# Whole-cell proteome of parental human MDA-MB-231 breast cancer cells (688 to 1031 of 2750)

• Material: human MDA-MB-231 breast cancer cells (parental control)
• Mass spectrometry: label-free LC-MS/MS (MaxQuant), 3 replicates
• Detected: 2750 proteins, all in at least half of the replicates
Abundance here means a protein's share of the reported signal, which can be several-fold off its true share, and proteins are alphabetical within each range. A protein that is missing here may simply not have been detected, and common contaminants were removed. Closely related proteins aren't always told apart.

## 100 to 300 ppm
• ACO2
• ACOT7
• ACSL3
• ACSL4
• ADAR
• ADH5
• ADI1
• ADK
• ADRM1
• ADSL
• ADSS2
• AGPS
• AIP
• AK2
• AKR1A1
• ALCAM
• ALDH7A1
• ALDH9A1
• ALDOC
• ANLN
• ANXA11
• ANXA7
• AP2A1
• AP2M1
• APMAP
• ARHGEF2
• ARPC3
• ARPC4
• ARPC5
• ATL3
• ATOX1
• ATP2B1
• ATP5PB
• ATP5PD
• ATP5PF
• ATP5PO
• ATP6V1A
• ATXN10
• BAG2
• BAG3
• BCAS2
• BOLA2
• BOP1
• CAPN1
• CARS1
• CBR1
• CCAR2
• CCDC47
• CCN1
• CD63
• CDC5L
• CDV3
• CFL2
• CHCHD3
• CHMP4B
• CIAPIN1
• CKAP5
• CLIC4
• CMPK1
• CNDP2
• COMT
• COPE
• COX5A
• COX5B
• CPNE3
• CPSF6
• CSNK2A1/CSNK2A3
• CSNK2B
• CSRP1
• CSTF1
• CTBP2
• CTPS1
• CTSD
• CUL2
• CYB5B
• CYFIP1
• DDT/DDTL
• DDX17
• DDX18
• DDX39A
• DDX47
• DDX6
• DHCR24
• DHX30
• DKC1
• DLD
• DLST
• DNAJB1
• DNAJC9
• DNM1L
• DPP3
• DTYMK
• DYNC1I2
• EBNA1BP2
• EDF1
• EFHD2
• EHD4
• EIF1
• EIF1AX/EIF1AY
• EIF2A
• EIF3J
• EIF3K
• EIF4A2
• EIF4E
• ELOB
• EPHA2
• ESD
• ETF1
• EWSR1
• FADS2
• FARSA
• FARSB
• FKBP5
• FSCN1
• FTSJ3
• FUBP3
• G3BP2
• GBE1
• GET3
• GGCT
• GLS
• GMFB
• GNAI2
• GNB2
• GNG12
• GNL3
• GRPEL1
• GRSF1
• GTF2F1
• GTF2F2
• GTF2I
• GTPBP4
• H1-4
• HDLBP
• HEATR1
• HGS
• HM13
• HMGB3
• HMGN2
• HSD17B12
• IFIT3
• IFITM3
• IGF2BP2
• IKBIP
• IPO4
• ITGA3
• JPT1
• KIF2C
• KLC1
• KPNA4
• KPNA6
• LAMP2
• LDLR
• LIMA1
• LMAN1
• LONP1
• MACF1
• MAGOH
• MAP2K2
• MAPK1
• MBOAT7
• MCM2
• MKI67
• MMS19
• MRPL12
• MSH2
• MSH6
• MT-CO2
• MTCH2
• MTPN
• MYBBP1A
• MYO1C
• NAA10
• NANS
• NAP1L4
• NARS1
• NAT10
• NAXE
• NCAPD2
• NDRG1
• NDUFS1
• NIBAN2
• NOP2
• NOP58
• NPC1
• NPLOC4
• NRDC
• NSF
• NSFL1C
• NUDT21
• NUDT5
• NUP155
• NUP93
• NUP98
• NUTF2
• OGDH
• OPA1
• OTUB1
• OXSR1
• PAFAH1B2
• PALM2AKAP2
• PAPSS2
• PC
• PDAP1
• PDCD5
• PDHA1
• PDHB
• PEA15
• PES1
• PFDN2
• PFKL
• PFKM
• PGAM5
• PGLS
• PGM2
• PHGDH
• PITPNB
• PNN
• PPME1
• PRKAR1A
• PRKAR2A
• PRPF3
• PRPF4
• PRPF6
• PSAT1
• PSMB3
• PSMB5
• PSMB7
• PSMD14
• PSMD8
• PSMD9
• PSME2
• PSME3IP1
• PTPN1
• PXN
• RAB14
• RAB18
• RAB21
• RAB2A
• RAB5C
• RBBP4
• RBM25
• RBM3
• RCC1
• RCC2
• RDX
• RFC4
• RHOG
• RNPEP
• RNPS1
• RPA1
• RPA2
• RPS29
• RRM1
• RRM2
• RSL1D1
• S100A16
• S100A4
• SARNP
• SART1
• SART3
• SCP2
• SCRN1
• SEC13
• SEPTIN11
• SERPINB2
• SF1
• SGTA
• SKP1
• SLC16A3
• SLC1A5
• SLC25A24
• SLC38A2
• SLK
• SMAP
• SMC1A
• SMC2
• SMC4
• SMS
• SNRPA1
• SNRPB2
• SNRPC
• SNRPF
• SNU13
• SNX3
• SQSTM1
• SRI
• SRM
• SRP72
• SRPRA
• SRRM2
• SRSF5
• SSBP1
• SSR4
• STAU1
• STOML2
• STT3A
• SUB1
• SUCLG1
• SUCLG2
• SUGT1
• TCEA1
• TCERG1
• TFG
• TJP2
• TMED9
• TMEM109
• TMOD3
• TMX1
• TOMM40
• TOMM70
• TOP2A
• TP53
• TRA2B
• TRIM25
• TRMT10C
• TSN
• TWF2
• TXLNA
• UBA6
• UBE2D3
• UBE2I
• UBQLN1
• UBR4
• UBXN1
• UCHL3
• UGP2
• UPF1
• UQCRC2
• UROD
• USO1
• USP5
• VAMP8
• VAT1
• VBP1
• VDAC3
• VPS29
• WARS1
• WDR12
• WDR77
• XPNPEP1
• XPOT
• XRN2
• YWHAH